## tRNA N6-adenosine threonylcarbamoyltransferase (Osgep) in Rattus norvegicus

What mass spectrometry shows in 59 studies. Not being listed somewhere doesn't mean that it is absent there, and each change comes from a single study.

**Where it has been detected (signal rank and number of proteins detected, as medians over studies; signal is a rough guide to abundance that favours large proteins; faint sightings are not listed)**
- cultured neuronal cells	rank 960 of 6300 (1 study)
- PC12 cells	rank 780 of 3600 (3 studies, 490 to 1100)
- Sertoli cells	rank 1000 of 4400 (1 study)
- heart primordium	rank 1600 of 7200 (1 study)
- primitive heart tube	rank 1600 of 7100 (1 study)
- thymus	rank 1300 of 3800 (1 study)
- spleen	rank 1100 of 2600 (1 study)
- C6 cells	rank 850 of 1300 (1 study)
- spinal cord	rank 1800 of 6200 (3 studies, 1500 to 3600)
- heart ventricle	rank 1100 of 2100 (1 study)
- prostate	rank 1500 of 3900 (1 study)
- lung	rank 1800 of 5100 (3 studies, 1300 to 2500)
- neurointermediate lobe of pituitary	rank 2300 of 7400 (2 studies, 1700 to 2800)
- cortical neurons	rank 1600 of 3300 (2 studies, 1200 to 1900)
- cerebellum molecular layer	rank 1900 of 5100 (1 study)
- ovary	rank 1300 of 2400 (1 study)
- kidney	rank 2000 of 5100 (5 studies, 1500 to 3400)
- spermatids	rank 1900 of 4200 (1 study)
- submandibular gland	rank 2000 of 4700 (1 study)
- skeletal muscle	rank 1800 of 3400 (1 study)
- cochlea	rank 1400 of 2000 (1 study)
- left ventricle	rank 2300 of 5400 (1 study)
- trigeminal ganglion	rank 2200 of 4800 (1 study)
- cerebellar white matter	rank 2200 of 4900 (1 study)
- spermatocytes	rank 2100 of 4300 (1 study)
- NR8383 cells	rank 2500 of 6000 (1 study)
- right ventricle	rank 2400 of 5300 (1 study)
- heart	rank 2200 of 4600 (5 studies, 1500 to 4000)
- testis	rank 2100 of 4200 (2 studies, 1800 to 2400)
- left atrium	rank 2500 of 5600 (1 study)
- cardiomyocytes	rank 2300 of 4700 (2 studies, 2100 to 2400)
- right atrium	rank 2500 of 5700 (1 study)
- lateral septum	rank 2100 of 3800 (1 study)
- medial amygdala	rank 2300 of 4500 (1 study)
- INS-1E cells	rank 3500 of 10000 (1 study)
- brain	rank 2000 of 3200 (3 studies, 1700 to 3400)
- cerebral cortex	rank 2300 of 3900 (1 study)
- liver	rank 2300 of 3900 (6 studies, 1600 to 3100)
- INS-1 cells	rank 2600 of 5000 (1 study)
- medial prefrontal cortex	rank 2500 of 4500 (1 study)
- glomerulus	rank 3000 of 6200 (1 study)
- hippocampus	rank 3200 of 6800 (4 studies, 2400 to 4200)
- astrocytes	rank 2500 of 3700 (1 study)
- nucleus accumbens	rank 3200 of 5900 (2 studies, 2800 to 3600)
- heart left ventricle	rank 2700 of 3900 (1 study)
- kidney tubules	rank 3300 of 5900 (1 study)
- bone marrow mesenchymal stromal cells	rank 3800 of 7300 (1 study)
- frontal cortex	rank 3300 of 4800 (1 study)

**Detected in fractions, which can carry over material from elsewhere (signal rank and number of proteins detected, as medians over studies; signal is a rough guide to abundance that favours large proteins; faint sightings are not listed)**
- PC12 cells, culture medium	rank 560 of 1900 (1 study)
- INS-1E cells, cytoplasm	rank 1800 of 6800 (1 study)

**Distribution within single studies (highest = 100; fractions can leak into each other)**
- fractions of INS-1E cells: cytoplasm 100, whole 37, nucleus 2, membranes 2

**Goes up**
- right cerebral cortex of adult rats; MCAO with 14 days reperfusion vs sham: 1.6× (n=4)
- membrane-enriched fraction of rat L6 myoblast cell line differentiated into myotubes; 7-day myotubes vs undifferentiated myoblasts: 1.4× (n=3)

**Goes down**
- colonic epithelial cells isolated from male Wistar Munich rats; bile acid diet (1% w/w, 10 days) vs control diet: 1.3× (n=5)

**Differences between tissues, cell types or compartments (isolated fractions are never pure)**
- Rattus norvegicus INS-1E cells; cytoplasm vs total lysate: 2.1× higher (n=3)
- Rattus norvegicus INS-1E cells; membrane fraction vs total lysate: 24× lower (n=3)
- Rattus norvegicus INS-1E cells; nucleus vs total lysate: 16× lower (n=3)